Title: Arabidopsis thaliana Transmembrane protein (PRCE3)

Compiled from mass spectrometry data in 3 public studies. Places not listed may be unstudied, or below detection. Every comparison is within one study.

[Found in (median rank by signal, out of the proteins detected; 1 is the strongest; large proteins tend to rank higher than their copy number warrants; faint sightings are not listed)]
seed: rank 360 of 7800 (1 study)

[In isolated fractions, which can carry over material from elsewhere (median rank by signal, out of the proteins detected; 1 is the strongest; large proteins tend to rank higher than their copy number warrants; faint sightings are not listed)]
seed, polysomes: rank 280 of 5300 (1 study)
seed, monosomes: rank 420 of 6300 (1 study)

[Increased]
seeds of Arabidopsis thaliana accession Cvi-0 vs seeds of Arabidopsis thaliana accession Col-0; Cvi-0 vs Col-0, imbibed seeds, monosomal fraction: 7.1x (n=3)
seeds of Arabidopsis thaliana accession Cvi-0 vs seeds of Arabidopsis thaliana accession Col-0; Cvi-0 vs Col-0, imbibed seeds, polysomal fraction: 3.2x (n=3)
rof1 rof2 double mutant Arabidopsis thaliana seedlings vs wild-type Arabidopsis thaliana seedlings; rof1 rof2 double mutant vs wild type, both at 22 °C: 2.7x (n=3)